## Calcium-dependent protein kinase 12 (CPK12) in Oryza sativa

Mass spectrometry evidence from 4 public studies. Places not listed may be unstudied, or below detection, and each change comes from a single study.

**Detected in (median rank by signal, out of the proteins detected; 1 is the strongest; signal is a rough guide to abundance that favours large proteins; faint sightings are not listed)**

- leaf (Oryza sativa with Magnaporthe oryzae) — rank 400 of 1600 (1 study)
- seed — rank 2300 of 6000 (1 study)
- shoot (Oryza sativa with Rhizoctonia solani) — rank 2200 of 4300 (1 study)
- shoot — rank 2300 of 4300 (1 study)
- leaf — rank 4200 of 6200 (3 studies, 1200 to 4700)

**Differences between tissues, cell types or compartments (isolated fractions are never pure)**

- Oryza sativa; seed vs leaf: 2.8-fold higher (n=3)